Title: Tb927.8.2290 – hypothetical protein, conserved, Trypanosoma brucei

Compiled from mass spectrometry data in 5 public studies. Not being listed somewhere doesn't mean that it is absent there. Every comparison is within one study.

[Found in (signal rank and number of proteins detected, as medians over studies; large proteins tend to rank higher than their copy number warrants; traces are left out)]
• bloodstream form; no. 1300 of 3900 (1 study)
• cultured cells; no. 1700 of 3700 (3 studies, 1100 to 2200)

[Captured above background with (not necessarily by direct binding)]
• eYFP-MVP1 pull-down vs untagged parental control, Brij-36 low salt [anti-GFP pull-downs from procyclic-form Trypanosoma brucei brucei cells]: 2.2x (n=3)